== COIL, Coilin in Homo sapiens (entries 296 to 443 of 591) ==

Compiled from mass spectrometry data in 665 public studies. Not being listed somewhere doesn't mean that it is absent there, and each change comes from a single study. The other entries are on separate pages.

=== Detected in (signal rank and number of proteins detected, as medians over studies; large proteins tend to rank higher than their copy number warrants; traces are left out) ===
- SK-MEL-239 cells	#3100 of 4700 (1 study)
- SK-N-SH cells (Homo sapiens with Severe acute respiratory syndrome coronavirus 2)	#3100 of 4600 (1 study)
- KG-1 cells	#3500 of 6000 (1 study)
- HepAD38 cells	#3000 of 4400 (1 study)
- JHOC-5 cells	#3800 of 6900 (2 studies, 3400 to 4200)
- THP-1 cells (Homo sapiens with Semliki Forest virus)	#3300 of 4900 (1 study)
- Hs 578T cells	#3500 of 5600 (2 studies, 3400 to 3600)
- peripheral blood leukemia cells	#3500 of 5600 (3 studies)
- liver sinusoidal endothelial cells	#3900 of 6800 (1 study)
- BJ-5ta cells	#3800 of 6400 (1 study)
- tumor	#3700 of 6200 (1 study)
- RCC4 cells	#3800 of 6300 (1 study)
- HBEC3-KT cells	#3200 of 4600 (1 study)
- microglia	#4000 of 7200 (1 study)
- A375R cells	#3600 of 5600 (1 study)
- iPSC-derived neuronal cells	#4100 of 7600 (1 study)
- PNT1A cells	#3500 of 5300 (1 study)
- medulloblastoma	#4200 of 7700 (2 studies, 4100 to 4200)
- H441 cells	#4100 of 7600 (3 studies, 1700 to 4900)
- hepatocytes	#3400 of 5200 (2 studies, 3400 to 3500)
- stem cell-derived islets	#3300 of 4700 (1 study)
- peripheral blood AML blasts	#3600 of 5500 (1 study)
- cerebral organoids	#4200 of 7500 (3 studies, 2600 to 4600)
- A-498 cells	#4100 of 7400 (1 study)
- SK-MEL-28 cells	#5000 of 11000 (1 study)
- leukemic stem/progenitor cells	#4300 of 7800 (1 study)
- brain endothelial cells	#4400 of 8500 (1 study)
- enteroids	#3800 of 6300 (1 study)
- kidney endothelial cells	#4500 of 8500 (1 study)
- iPSC-derived astrocytes	#3500 of 5200 (1 study)
- liver	#4200 of 7500 (2 studies, 3300 to 5200)
- tumor pericytes	#3700 of 5600 (1 study)
- AsPC-1 cells	#4000 of 6700 (1 study)
- RKO cells	#4100 of 7000 (5 studies, 2300 to 5100)
- H4 cells	#3500 of 5100 (1 study)
- HEK293T cells (Homo sapiens with Severe acute respiratory syndrome coronavirus 2)	#3600 of 5200 (1 study)
- NCI-H2030 cells	#3700 of 5600 (2 studies, 3300 to 4200)
- ovarian tumor	#4300 of 7300 (1 study)
- breast	#3800 of 5900 (1 study)
- pericytes (Homo sapiens with Severe acute respiratory syndrome coronavirus 2)	#4100 of 6500 (1 study)
- HCCLM3 cells	#3800 of 5800 (1 study)
- OECM-1 cells	#4100 of 6700 (1 study)
- giant cell tumor of bone cells	#4200 of 7000 (1 study)
- aortic endothelial cells	#4700 of 8600 (1 study)
- iPSC-derived astrocytes (Homo sapiens with JC polyomavirus)	#4400 of 7600 (1 study)
- ovarian clear cell carcinoma cells	#4000 of 6100 (1 study)
- VL-17A cells	#4000 of 6100 (1 study)
- GAMG cells	#4300 of 7000 (2 studies, 3800 to 4800)
- kidney tubular epithelial cells	#5000 of 9200 (1 study)
- colorectal tumor	#4700 of 8000 (2 studies, 3300 to 6000)
- cortical organoids	#4100 of 6100 (1 study)
- renal proximal tubular epithelial cells	#4500 of 7500 (1 study)
- osteosarcoma cells	#4400 of 7100 (1 study)
- pericytes (Homo sapiens with Human immunodeficiency virus 1 with Severe acute respiratory syndrome coronavirus 2)	#4200 of 6500 (1 study)
- cardiac endothelial cells	#4800 of 8400 (1 study)
- HFFF-TERT fibroblasts (Homo sapiens with human cytomegalovirus)	#4000 of 5800 (1 study)
- lung endothelial cells	#4900 of 8500 (1 study)
- pericytes	#4300 of 6500 (1 study)
- brain	#4200 of 6300 (1 study)
- lung	#5300 of 9800 (2 studies, 5000 to 5600)
- cancer-associated fibroblasts	#4400 of 6700 (2 studies, 3900 to 4900)
- midbrain organoids	#4200 of 6300 (1 study)
- cardiac organoids	#4400 of 6600 (1 study)
- renal proximal tubular epithelial cells (Homo sapiens with BK polyomavirus)	#4700 of 7500 (1 study)
- glioblastoma cells	#5000 of 8700 (2 studies, 3900 to 6200)
- liver endothelial cells	#5000 of 8400 (1 study)
- blood outgrowth endothelial cells	#5000 of 8300 (1 study)
- cervical squamous cell carcinoma cells	#4400 of 6300 (1 study)
- Merkel cell carcinoma xenograft tumor (Homo sapiens with Mus musculus)	#5700 of 11000 (1 study)
- QBI-293 cells	#4600 of 7000 (1 study)
- skin tumor	#4500 of 6500 (1 study)
- articular chondrocytes	#4800 of 7200 (1 study)
- prostate cancer organoids	#4800 of 7100 (1 study)
- metastatic pancreatic ductal adenocarcinoma tumor	#4800 of 7000 (1 study)
- retinal pigment epithelium	#4900 of 7100 (1 study)
- cholangiocytes	#5100 of 7500 (1 study)
- endothelial colony forming cells	#5400 of 8300 (1 study)
- hESC-derived organoids	#5000 of 7200 (1 study)
- valve interstitial cells	#5200 of 7600 (1 study)
- head and neck squamous cell carcinoma tumor	#6200 of 9200 (1 study)

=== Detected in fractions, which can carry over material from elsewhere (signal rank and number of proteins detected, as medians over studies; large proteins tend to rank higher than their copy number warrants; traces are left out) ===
- Huh7 cells, nucleus	#290 of 4200 (1 study)
- HEK293F cells, nucleus	#350 of 5100 (1 study)
- HEK293 cells, chromatin	#460 of 4500 (1 study)
- KU812 cells, RNA-binding proteome	#320 of 1400 (1 study)
- U2OS cells, chromatin	#620 of 3100 (1 study)
- HEK293 cells, Sarkosyl-soluble fraction	#720 of 3300 (1 study)
- PC-3 cells, membranes	#920 of 4600 (1 study)
- BEAS-2B cells, nucleus	#850 of 3600 (1 study)
- KBM-7 cells, chromatin	#820 of 3200 (1 study)
- H1299 cells, nuclear inclusions	#900 of 3300 (1 study)
- U2OS cells, nucleus	#870 of 3100 (1 study)
- HCT116 cells, nucleus	#1400 of 4700 (1 study)
- fibroblasts, nucleus	#1800 of 6600 (1 study)
- fibroblasts, nucleus (Homo sapiens with Murine respirovirus)	#1900 of 6600 (1 study)

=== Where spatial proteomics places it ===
- nucleus	U2OS cells, NCI-H1975 cells, NCI-H2009 cells, NCI-H727 cells, Flp-In 293 cells, HEK293 cells, THP-1 cells, iNeurons, CFBE41o- cells

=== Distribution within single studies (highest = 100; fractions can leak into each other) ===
- autonomic ganglia cancer cell lines 100, biliary tract cancer cell lines 99, soft tissue cancer cell lines 85, upper aerodigestive tract cancer cell lines 78, down to thyroid cancer cells 35
- MCF7 cells 100, LCC2 cells 75, HCC1954 cells 58, HCC70 cells 56, down to HCC1187 cells 40
- MCF7 cells 100, T47D cells 89, MDA-MB-157 cells 74, HCC1143 cells 69, down to SUM149PT cells 46
- HCC1599 cells 100, HCC1937 cells 73, SUM185PE cells 62, MDA-MB-453 cells 53, down to BT-549 cells 35
- induced pluripotent stem cells 100, embryoid bodies 94, foreskin fibroblasts 46
- induced pluripotent stem cells 100, HT-29 cells 66, RKO cells 45
- THP-1 cells 100, PLB-985 cells 98, PL-21 cells 96, HEL92.1.7 cells 92, down to KG-1 cells 37
- KYSE-270 cells 100, SU.86.86 cells 62, TT cells 60, COR-L24 cells 36
- HEK293T cells 100, SK-N-AS cells 68, CAL-33 cells 54, Jurkat cells 19
- HEK293T cells 100, HCT116 cells 89, U2OS cells 57, RPE1 cells 34
- Hep3B cells 100, HLF cells 93, HuH-1 cells 86, HLE cells 76, down to SNU-387 cells 29
- MCF7 cells 100, LPS141 cells 74, K562 cells 70, BLM cells 68, down to NCI-H1975 cells 29
- PANC-1 cells 100, HPAC cells 59, MIA PaCa-2 cells 56, SW1990 cells 42, down to AsPC-1 cells 24
- K562 cells 100, HEK293 cells 99, MCF7 cells 80, HepG2 cells 66, down to Jurkat cells 15
- Hep3B cells 100, HLF cells 93, HuH-1 cells 87, HLE cells 76, down to SNU-387 cells 28
- NIH:OVCAR-3 cells 100, A2780 cells 70, JHOC-5 cells 45, CaOV3 cells 35, down to KURAMOCHI cells 19
- fractions of neural stem cells: nucleus 100, whole 29, cytosol 25
- K562 cells 100, MOLM-16 cells 44, NOMO-1 cells 43

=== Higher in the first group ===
- PeS-9 (4 µM, 48 h) vs DMSO vehicle — human 22Rv1 prostate cancer cells — 1.8x (n=3)
- NS1 G184R vs NS1 G184 virus (F103/M106 background) — human A549 cells — 1.5x (n=6)
- adrenocortical tumour vs normal adrenal tissue — adrenal gland tissue from children — 1.6x (n=32)
- EBV infection (4 days) vs uninfected — primary B cells isolated from human peripheral blood and cultured — 1.6x (n=3)
- EBV infection (7 days) vs uninfected — primary B cells isolated from human peripheral blood and cultured — 1.5x (n=3)
- EBV infection (14 days) vs uninfected — primary B cells isolated from human peripheral blood and cultured — 1.4x (n=3)
- triple-negative breast tumor vs matched adjacent non-tumor tissue — surgically resected breast tissue from patients with triple-negative breast cancer — 2.6x (n=9)
- heat shock vs control — crude chromatin fraction of human HEK293 cells — 2.4x (n=3)
- heat shock followed by recovery vs control — crude chromatin fraction of human HEK293 cells — 2.3x (n=3)
- HCMV infection (48 h) vs mock, in wild-type cells — human HFF-1 foreskin fibroblasts — 1.6x (n=4)
- 25 µM mitragynine (24 h) vs DMSO vehicle — human HT-29 colorectal adenocarcinoma cells — 3.2x (n=5)
- 50 µM mitragynine (24 h) vs DMSO vehicle — human HT-29 colorectal adenocarcinoma cells — 7.3x (n=5)
- iPSC 201B7 vs parental dermal fibroblasts — human induced pluripotent stem cells 201B7 vs human dermal fibroblasts HDF1388 in culture — 2.7x (n=3)
- day 7 of differentiation vs day 0 iPSCs — human Ff-I01 iPSCs differentiated into hepatocyte-like cells in 2D culture — 1.7x (n=3)
- ATP6V1E1 knockdown vs non-targeting control — lysosomes isolated by Lyso-IP from human K562 CRISPRi cells (total lysosomal extract) — 1.5x (n=3)
- 10-fold excess cysteine vs complete medium (24 h) — human K562 cells — 1.6x (n=4)
- hypoxia (1% O2, 48 h) then 5-day normoxic recovery vs normoxia at day 25 — iPSC-derived kidney organoids at day 25 of differentiation — 2.2x (n=4)
- hepatocellular carcinoma tumor vs adjacent non-tumor tissue — liver tissue from patients with hepatocellular carcinoma — 2x (n=124)
- lung tumor vs normal tumor-adjacent tissue — lung tissue of non-small cell lung cancer patients — 2x (n=25)
- transformed M1B26 cells vs MCF10A cells — FACS-sorted green-labelled human M1B26 cells (transformed MCF10A derivative) vs FACS-sorted red-labelled human MCF10A breast epithelial cells — 1.5x (n=5)
- doxycycline-induced expanded PABPN1 (Ala16) vs vehicle — soluble nuclear fraction of human MB135 myoblasts with inducible PABPN1 Ala16 — 1.9x (n=3)
- co-culture with neural progenitor cells vs spheroids alone — human MCF-7 breast cancer cells FACS-sorted from 3D spheroids — 1.4x (n=4)
- CPYPP (10 µM, 24 h) vs untreated — human MDA-MB-435 cells — 3.2x (n=2)
- day 59 duct-like organoids vs day 13 pancreatic progenitors — pancreatic cells differentiated in vitro from human embryonic stem cell line HUES8 — 1.5x (n=3)
- H2O2 (60 min) vs untreated — chromatin fraction of human U2OS cells — 1.5x (n=4)
- TBXT-inhibiting DARPin D4 vs control DARPin E3_5, both with non-targeting sgRNA — human UM-Chor1 chordoma cells expressing Cas9 — 1.7x (n=3)
- TBXT-inhibiting DARPin D4 vs control DARPin E3_5, both with IGFBP3 knockout — human UM-Chor1 chordoma cells expressing Cas9 — 1.5x (n=3)

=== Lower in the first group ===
- cortical organoids (IDMA medium) vs undifferentiated iPSCs — 10-week cortical organoids differentiated from human induced pluripotent stem cells vs human induced pluripotent stem cells (UCLiOO017-A-1 line) — 2.1x (n=3)
- LIN28B siRNA vs non-targeting control siRNA — human Daoy medulloblastoma cells — 1.6x (n=3)
- menadione vs untreated — human DU145 prostate cancer cells — 1.7x (n=4)
- orthochromatic stage vs polychromatophilic stage — FACS-sorted erythroid cells from in vitro differentiation of human CD34+ hematopoietic stem and progenitor cells — 1.6x (n=4)
- STIL vs FOXJ1-negative epithelium — laser-microdissected epithelial cells from human fallopian tube lesions and high-grade serous carcinoma — 1.6x (n=8)
- 5 µM FRB44 vs untreated — patient-derived GNS166 glioma stem cells cultured as adherent neural stem cell cultures — 1.6x (n=4)
- 5 µM FRB56 vs untreated — patient-derived GNS166 glioma stem cells cultured as adherent neural stem cell cultures — 1.6x (n=4)
- gefitinib-resistant HCC827/GR vs parental HCC827 — human HCC827 lung adenocarcinoma cells — 1.6x (n=3)